== ESD (S-formylglutathione hydrolase) in Homo sapiens (entries 1 to 300 of 1200) ==

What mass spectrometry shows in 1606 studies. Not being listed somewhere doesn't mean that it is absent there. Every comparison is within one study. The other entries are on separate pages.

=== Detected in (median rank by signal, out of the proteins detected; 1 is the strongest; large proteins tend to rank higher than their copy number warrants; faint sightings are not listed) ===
Huh7 cells (Homo sapiens with Dengue virus) — rank 6 of 1800 (1 study)
Huh7 cells (Homo sapiens with Poliovirus) — rank 8 of 1800 (1 study)
liver perfusate — rank 5 of 170 (1 study)
Huh7 cells (Homo sapiens with Zika virus) — rank 17 of 1800 (1 study)
SW1463 cells — rank 95 of 8600 (1 study)
IMR-90 cells — rank 100 of 7500 (1 study)
retina — rank 97 of 4100 (2 studies, 84 to 110)
choroid plexus organoids — rank 150 of 6300 (1 study)
pancreatic cancer cell lines — rank 130 of 3500 (1 study)
femoral artery — rank 140 of 3600 (1 study)
prostate tumor orthograft (Homo sapiens with Mus musculus) — rank 120 of 3000 (1 study)
thoracic aorta — rank 190 of 6800 (1 study)
BxPC-3 cells — rank 130 of 3300 (3 studies, 130 to 820)
type 2 skeletal muscle fibers — rank 110 of 1900 (1 study)
anterior lens capsule — rank 200 of 5500 (1 study)
HEK293 Flp-In cells — rank 260 of 8400 (1 study)
HEK293T cells (Homo sapiens with Severe acute respiratory syndrome coronavirus 2) — rank 210 of 5200 (1 study)
QBI-293 cells — rank 250 of 7000 (1 study)
iris — rank 160 of 2800 (1 study)
type 1 skeletal muscle fibers — rank 130 of 1900 (1 study)
synovial fibroblasts — rank 240 of 6000 (1 study)
H1792 cells — rank 170 of 2900 (1 study)
pancreatic islets — rank 220 of 4700 (3 studies, 210 to 600)
SNU-423 cells — rank 260 of 6600 (1 study)
right ventricle myocardium — rank 160 of 2600 (1 study)
soleus muscle — rank 220 of 4700 (2 studies, 150 to 300)
SK-MEL-147 cells — rank 290 of 8000 (1 study)
bone marrow mesenchymal progenitor cells — rank 200 of 3500 (1 study)
medulla oblongata — rank 180 of 2900 (1 study)
dental pulp stem cells — rank 230 of 4400 (1 study)
lens — rank 100 of 880 (2 studies, 63 to 140)
mobilized peripheral blood CD34+ cells — rank 320 of 8300 (1 study)
articular chondrocytes — rank 220 of 4000 (2 studies, 110 to 330)
infrarenal aorta — rank 170 of 2300 (1 study)
RC-K8 cells — rank 320 of 7800 (1 study)
stem cell-derived cardiomyocyte aggregates — rank 230 of 4000 (1 study)
skin mast cells — rank 200 of 2900 (1 study)
lung microvascular endothelial cells — rank 260 of 4600 (1 study)
medulloblastoma — rank 330 of 7700 (2 studies, 240 to 430)
adipose tissue mast cells — rank 210 of 3000 (1 study)
CD34+ hematopoietic stem/progenitor cells — rank 320 of 7000 (1 study)
PLB-985 cells — rank 300 of 5900 (1 study)
cartilage chondrocytes — rank 220 of 3100 (1 study)
HMy2.C1R cells — rank 350 of 7700 (1 study)
Merkel cell carcinoma xenograft tumor (Homo sapiens with Mus musculus) — rank 420 of 11000 (1 study)
leukemic stem/progenitor cells — rank 360 of 7800 (1 study)
Flp-In 293 cells — rank 360 of 7700 (1 study)
intervertebral disc — rank 150 of 1400 (1 study)
primary hepatocytes — rank 290 of 4900 (3 studies, 190 to 330)
ME-1 cells — rank 320 of 5800 (1 study)
A375R cells — rank 320 of 5600 (1 study)
iPSC-derived myoblasts — rank 330 of 5700 (1 study)
Jurkat cells — rank 320 of 5600 (19 studies, middle half 260 to 420)
KARPAS-45 cells — rank 260 of 3400 (1 study)
left atrium — rank 330 of 5300 (1 study)
KCNR cells — rank 430 of 8700 (1 study)
blood — rank 140 of 950 (3 studies, 53 to 170)
LP-1 cells — rank 420 of 8100 (1 study)
IGROV1 cells — rank 340 of 5200 (1 study)
HL-60 cells — rank 320 of 4600 (6 studies, 230 to 1100)
A673 cells — rank 360 of 5900 (2 studies, 320 to 410)
red blood cells — rank 100 of 480 (8 studies, middle half 75 to 140)
ES-2 cells — rank 330 of 4800 (1 study)
A2780 cells — rank 370 of 6100 (4 studies, 260 to 500)
skin tumor — rank 280 of 3500 (2 studies, 200 to 370)
RS4;11 cells — rank 370 of 5800 (1 study)
PL-21 cells — rank 370 of 5700 (1 study)
U937 cells — rank 360 of 5400 (6 studies, 130 to 1200)
organotypic epidermis — rank 400 of 6700 (1 study)
ML-2 cells — rank 370 of 5800 (1 study)
PeTa cells — rank 300 of 3700 (1 study)
medulloblastoma tumor — rank 450 of 8300 (1 study)
air-liquid interface bronchial epithelial cultures (Homo sapiens with Rhinovirus C) — rank 220 of 1900 (1 study)
thrombus — rank 210 of 1800 (2 studies, 180 to 240)
iPSC-derived astrocytes (Homo sapiens with JC polyomavirus) — rank 430 of 7600 (1 study)
NCI-H660 cells — rank 480 of 9500 (1 study)
paraganglioma — rank 290 of 3500 (1 study)
glomeruli — rank 200 of 1600 (3 studies, 190 to 380)
liver metastasis — rank 420 of 7000 (1 study)
WaGa cells (Homo sapiens with Merkel cell polyomavirus) — rank 330 of 4200 (1 study)
neural stem cells — rank 460 of 8400 (2 studies, 290 to 640)
differentiated neurons — rank 290 of 3200 (1 study)
fibroblasts (Homo sapiens with human cytomegalovirus) — rank 420 of 6600 (1 study)
epidermis of skin equivalent — rank 310 of 3700 (1 study)
liver — rank 350 of 4700 (20 studies, middle half 310 to 460)
brainstem — rank 320 of 4000 (1 study)
intestinal epithelial cell monolayers — rank 380 of 5500 (1 study)
glioma stem cells — rank 430 of 7000 (3 studies, 360 to 550)
hepatocyte spheroids — rank 290 of 3200 (3 studies, 270 to 370)
exocrine pancreas — rank 400 of 5800 (2 studies, 360 to 430)
MOLM-13 cells — rank 400 of 5800 (3 studies, 260 to 420)
jejunal enteroids — rank 430 of 6700 (1 study)
ALL-SIL cells — rank 300 of 3300 (1 study)
Ewing sarcoma xenograft tumors (Homo sapiens with Mus musculus) — rank 400 of 5600 (1 study)
placenta barrier model — rank 440 of 7000 (1 study)
aortic valve — rank 330 of 3800 (1 study)
dermal interstitial fluid — rank 190 of 1300 (1 study)
left ventricle — rank 380 of 5000 (5 studies, 330 to 580)
Mast97 cells — rank 510 of 8700 (1 study)
KG-1a cells — rank 420 of 6000 (1 study)
cerebellar cortex — rank 210 of 1500 (1 study)
mammary xenograft tumor (Homo sapiens with Mus musculus) — rank 490 of 8100 (1 study)
naive T cells — rank 400 of 5400 (1 study)
kidney endothelial cells — rank 500 of 8500 (1 study)
neuroepithelial stem cells — rank 310 of 3200 (1 study)
P12-ICHIKAWA cells — rank 320 of 3300 (1 study)
right atrium — rank 400 of 5200 (2 studies, 330 to 470)
glioblastoma stem cells — rank 320 of 3400 (1 study)
dorsolateral prefrontal cortex — rank 290 of 2800 (1 study)
blood outgrowth endothelial cells — rank 500 of 8300 (1 study)
CCRF-CEM cells — rank 330 of 3600 (1 study)
jejunal mucosa — rank 440 of 6400 (1 study)
KG-1 cells — rank 430 of 6000 (1 study)
MAST109 cells — rank 520 of 8700 (1 study)
iPSC-derived neurons — rank 460 of 6800 (6 studies, 370 to 880)
hepatocytes — rank 330 of 3500 (7 studies, 210 to 760)
LS1034 cells — rank 500 of 7900 (1 study)
lung endothelial cells — rank 520 of 8500 (1 study)
lentoid bodies — rank 530 of 8700 (1 study)
liver endothelial cells — rank 520 of 8400 (1 study)
internal thoracic artery endothelial cells — rank 310 of 3000 (1 study)
HD-MB03 cells — rank 380 of 4300 (2 studies, 370 to 380)
brown adipocytes — rank 320 of 3100 (1 study)
pluripotent stem cell-derived neurons — rank 360 of 4100 (1 study)
HPB-ALL cells — rank 330 of 3200 (1 study)
endothelial colony forming cells — rank 520 of 8300 (1 study)
hTERT RPE-1 cells — rank 480 of 7100 (3 studies, 350 to 940)
cerebral organoids — rank 420 of 5400 (9 studies, middle half 210 to 500)
bile — rank 260 of 2000 (2 studies, 240 to 280)
CD34+ bone marrow cells — rank 370 of 4100 (1 study)
HEK293A cells — rank 390 of 4400 (1 study)
MKL-1 cells (Homo sapiens with Merkel cell polyomavirus) — rank 370 of 3900 (1 study)
microglia — rank 500 of 7200 (1 study)
Huh7 xenograft tumor (Homo sapiens with Mus musculus) — rank 390 of 4400 (1 study)
brain endothelial cells — rank 540 of 8500 (1 study)
LUHMES cells — rank 410 of 4700 (2 studies, 210 to 600)
Flp-In T-REx 293 cells — rank 540 of 8300 (1 study)
muscle-tendon tissue — rank 330 of 3000 (1 study)
amygdala — rank 250 of 1700 (1 study)
JeKo-1 cells — rank 450 of 5500 (1 study)
iPSC-derived midbrain dopaminergic neurons — rank 490 of 6800 (2 studies, 200 to 790)
HFFF-TERT fibroblasts (Homo sapiens with human cytomegalovirus) — rank 460 of 5800 (1 study)
T-REx-293 cells — rank 510 of 7100 (2 studies, 500 to 520)
BE(2)-C cells — rank 450 of 5400 (2 studies, 390 to 500)
intervertebral disc (Homo sapiens with Mycobacterium tuberculosis) — rank 230 of 1400 (1 study)
MEG-01 cells — rank 520 of 7300 (2 studies, 450 to 590)
Patu-T cells — rank 320 of 2800 (1 study)
skeletal muscle — rank 280 of 2100 (17 studies, middle half 200 to 320)
OPM-2 cells — rank 550 of 8100 (1 study)
OVCAR-8 cells — rank 480 of 6000 (3 studies, 300 to 520)
EGI-1 cells — rank 470 of 5800 (1 study)
skeletal muscle myotubes — rank 360 of 3400 (2 studies, 120 to 600)
low-grade serous ovarian carcinoma cell lines — rank 460 of 5500 (1 study)
HEL92.1.7 cells — rank 470 of 5800 (1 study)
C1R cells — rank 290 of 2200 (1 study)
hippocampus — rank 400 of 4100 (4 studies, 300 to 1900)
brainstem organoids — rank 340 of 3000 (1 study)
naive B cells — rank 360 of 3300 (2 studies, 260 to 460)
jejunal enterocytes — rank 490 of 6200 (1 study)
IMR-32 cells — rank 350 of 3200 (1 study)
osteoblasts — rank 530 of 7100 (1 study)
cardiac endothelial cells — rank 580 of 8400 (1 study)
HFF-1 cells (Homo sapiens with Monkeypox virus) — rank 350 of 3000 (1 study)
HGEK-16 gingival keratinocytes (Homo sapiens with Aggregatibacter actinomycetemcomitans) — rank 360 of 3300 (1 study)
PSN1 cells — rank 600 of 8900 (1 study)
olfactory bulb — rank 350 of 3000 (2 studies, 260 to 440)
prostate cancer organoids — rank 540 of 7100 (1 study)
HepaRG cells — rank 300 of 2200 (3 studies, 190 to 460)
GAMG cells — rank 530 of 7000 (2 studies, 490 to 580)
skin organoid epidermis — rank 540 of 7100 (1 study)
OV81.2 cells — rank 540 of 7200 (1 study)
LS180 cells — rank 670 of 11000 (1 study)
brain organoids (Homo sapiens with Oropouche virus) — rank 460 of 5200 (1 study)
HGEK-16 gingival keratinocytes — rank 360 of 3100 (1 study)
HGEK-16 gingival keratinocytes (Homo sapiens with Aggregatibacter aphrophilus with Aggregatibacter actinomycetemcomitans) — rank 370 of 3300 (1 study)
gingival fibroblasts (Homo sapiens with Human alphaherpesvirus 1) — rank 460 of 5200 (1 study)
HLE-B3 cells — rank 440 of 4600 (1 study)
lymph node perfusate — rank 250 of 1500 (1 study)
dental pulp — rank 190 of 870 (1 study)
keratinocytes — rank 420 of 4100 (6 studies, 290 to 1000)
pancreatic duct-like organoids — rank 470 of 5200 (2 studies, 300 to 640)
HEK293 cells — rank 480 of 5400 (53 studies, middle half 370 to 730)
ovary — rank 400 of 3600 (2 studies, 340 to 450)
colon mucosa — rank 400 of 3700 (4 studies, 250 to 550)
AsPC-1 cells — rank 420 of 4000 (3 studies, 200 to 890)
memory T cells — rank 490 of 5500 (1 study)
BJ-5ta cells — rank 530 of 6400 (1 study)
MRC-5 cells (Homo sapiens with Simian adenovirus Y25 with Severe acute respiratory syndrome coronavirus 2) — rank 510 of 5900 (1 study)
HMEC-1 cells — rank 380 of 3300 (1 study)
adrenal gland — rank 530 of 6300 (3 studies, 390 to 790)
skeletal muscle fibers — rank 320 of 2300 (6 studies, 220 to 880)
meibomian gland carcinoma cells — rank 410 of 3800 (1 study)
Hs68 cells — rank 230 of 1200 (1 study)
cardiac organoids — rank 480 of 5200 (2 studies, 430 to 540)
peripheral blood leukocytes — rank 420 of 4100 (1 study)
cortical plate — rank 340 of 2600 (1 study)
circulating osteoprogenitor cells — rank 360 of 2900 (1 study)
lymph node — rank 300 of 2000 (1 study)
SUM159PT cells — rank 500 of 5600 (5 studies, 380 to 1500)
HEK293T cells — rank 470 of 4900 (49 studies, middle half 380 to 650)
reticulocytes — rank 230 of 1200 (1 study)
cultured adipocytes — rank 520 of 6000 (1 study)
MCF10A cells — rank 460 of 4500 (10 studies, middle half 370 to 580)
myotubes — rank 340 of 2500 (3 studies, 310 to 470)
HAP1 cells — rank 570 of 7000 (12 studies, middle half 400 to 930)
T2 cells — rank 470 of 4700 (1 study)
colon — rank 450 of 4300 (9 studies, middle half 410 to 890)
tumor interstitial fluid — rank 250 of 1400 (2 studies, 140 to 370)
H226 cells — rank 380 of 3100 (1 study)
enteroids — rank 540 of 6300 (1 study)
cortical organoids — rank 480 of 4800 (5 studies, 310 to 1300)
U1 cells (Homo sapiens with Human immunodeficiency virus 1) — rank 550 of 6400 (1 study)
urothelial cells — rank 600 of 7500 (1 study)
K562 cells — rank 530 of 5900 (23 studies, middle half 420 to 810)
carotid artery — rank 240 of 1200 (2 studies, 160 to 320)
LNCaP cells — rank 490 of 5000 (8 studies, middle half 380 to 890)
telencephalic organoids — rank 530 of 5900 (1 study)
adrenal medulla — rank 340 of 2400 (1 study)
alveolar type 2 epithelial cells — rank 350 of 2600 (1 study)
bronchial epithelial cells (Homo sapiens with Severe acute respiratory syndrome coronavirus 2) — rank 510 of 5400 (1 study)
HGEK-16 gingival keratinocytes (Homo sapiens with Aggregatibacter aphrophilus) — rank 400 of 3300 (1 study)
pancreatic stellate cells — rank 360 of 2600 (2 studies, 230 to 490)
iPSC-derived endothelial cells — rank 570 of 6700 (1 study)
urothelial cells (Homo sapiens with BK polyomavirus) — rank 610 of 7500 (1 study)
mammary epithelial and breast cancer cell lines — rank 460 of 4300 (1 study)
visceral adipose tissue — rank 340 of 2300 (3 studies, 160 to 520)
kidney cortex — rank 480 of 4600 (2 studies, 280 to 680)
MO3.13 cells — rank 300 of 1800 (4 studies, 150 to 650)
high-grade glioma — rank 420 of 3500 (2 studies, 380 to 450)
Caco-2 cells — rank 480 of 4500 (7 studies, 290 to 1300)
subcutaneous adipose tissue — rank 400 of 3100 (4 studies, 180 to 560)
AML blasts — rank 540 of 5800 (2 studies, 520 to 570)
carotid atherosclerotic plaque — rank 390 of 3000 (2 studies, 390 to 400)
articular cartilage — rank 440 of 3800 (2 studies, 360 to 530)
Panc 10.05 cells — rank 530 of 5500 (1 study)
interventricular septum — rank 530 of 5400 (1 study)
patient-derived glioblastoma cells — rank 460 of 4100 (1 study)
iPSC-derived retinal pigment epithelium — rank 630 of 7600 (1 study)
trophoblast stem cells — rank 520 of 5200 (2 studies, 400 to 650)
A549 cells (Homo sapiens with Influenza B virus) — rank 530 of 5300 (1 study)
N/TERT keratinocytes — rank 500 of 4700 (1 study)
293T cells — rank 530 of 5400 (2 studies, 350 to 720)
JHOC-5 cells — rank 610 of 6900 (2 studies, 300 to 910)
colon goblet cells — rank 600 of 6800 (1 study)
MV4-11 cells — rank 580 of 6300 (6 studies, 290 to 840)
foreskin fibroblasts — rank 400 of 3000 (3 studies, 380 to 1200)
left ventricle myocardium — rank 380 of 2700 (2 studies, 210 to 560)
low-grade serous ovarian cancer cells — rank 430 of 3400 (1 study)
glomerulus — rank 310 of 1800 (5 studies, 250 to 930)
iPSC-derived dopaminergic neurons — rank 690 of 8800 (1 study)
temporal lobe — rank 450 of 3800 (1 study)
tear fluid and conjunctival cells — rank 250 of 1100 (1 study)
143B cells — rank 500 of 4500 (1 study)
CD4+CCR6+ T cells — rank 530 of 5000 (1 study)
HCT116 cells — rank 530 of 5100 (34 studies, middle half 440 to 770)
ovarian tumor — rank 640 of 7300 (3 studies, 610 to 820)
transplanted colon organoids — rank 510 of 4700 (1 study)
PEER cells — rank 440 of 3400 (1 study)
thymus — rank 420 of 3100 (1 study)
Ramos cells — rank 500 of 4500 (5 studies, 370 to 1400)
OCI cells — rank 400 of 2900 (1 study)
ventricular zone — rank 380 of 2600 (1 study)
HFF-1 cells — rank 520 of 4700 (4 studies, 340 to 1200)
SK-MEL-239 cells — rank 520 of 4700 (1 study)
bronchial epithelial cells (Homo sapiens with Severe acute respiratory syndrome-related coronavirus) — rank 560 of 5400 (1 study)
colorectal tumor — rank 480 of 4000 (5 studies, 250 to 1100)
mesenchymal stem cells — rank 600 of 6300 (3 studies, 520 to 3000)
bone marrow reticulocytes — rank 320 of 1700 (1 study)
cultured breast cell line — rank 630 of 6900 (1 study)
SET-2 cells — rank 580 of 5900 (1 study)
gingival crevicular fluid (Homo sapiens with microbial community) — rank 380 of 2500 (1 study)
peripheral blood leukemia cells — rank 570 of 5600 (3 studies, 510 to 630)
urinary bladder — rank 420 of 3100 (2 studies, 290 to 550)
retinal pigment epithelium — rank 640 of 7100 (1 study)
HepG2 cells — rank 590 of 5800 (21 studies, middle half 400 to 680)
endometrium — rank 480 of 4000 (1 study)
pelvis — rank 570 of 5400 (1 study)
SH-SY5Y cells — rank 650 of 7100 (15 studies, middle half 530 to 840)
colon submucosa/wall — rank 420 of 3000 (1 study)
head and neck squamous cell carcinoma tumor — rank 740 of 9200 (1 study)
sural nerve — rank 240 of 920 (1 study)
renal proximal tubular epithelial cells — rank 670 of 7500 (1 study)
ovarian carcinoma — rank 520 of 4400 (1 study)
EOL-1 cells — rank 600 of 5900 (1 study)
A1847 cells — rank 520 of 4400 (1 study)
OMM2.5 cells — rank 450 of 3400 (1 study)
pancreatic cancer cells — rank 620 of 6300 (3 studies, 210 to 1900)
NB4 cells — rank 550 of 4900 (2 studies, 510 to 590)
DAOY cells — rank 610 of 5900 (2 studies, 340 to 880)
blood neutrophils — rank 470 of 3500 (10 studies, middle half 350 to 580)
glioblastoma tumor — rank 440 of 3100 (1 study)
HT-29 cells — rank 670 of 7100 (6 studies, 390 to 1800)
U2OS cells — rank 560 of 5000 (19 studies, middle half 460 to 900)
hematopoietic stem cells — rank 470 of 3500 (1 study)
brain microvascular endothelial cells — rank 560 of 4900 (5 studies, 470 to 800)
monocyte-derived mature dendritic cells (Homo sapiens with Human alphaherpesvirus 2) — rank 500 of 3900 (1 study)
MOLT-4 cells — rank 600 of 5600 (2 studies, 400 to 800)
bronchoalveolar lavage fluid — rank 350 of 1900 (4 studies, 230 to 500)
platelets — rank 450 of 3100 (7 studies, 360 to 790)
HBEC3-KT cells — rank 550 of 4600 (1 study)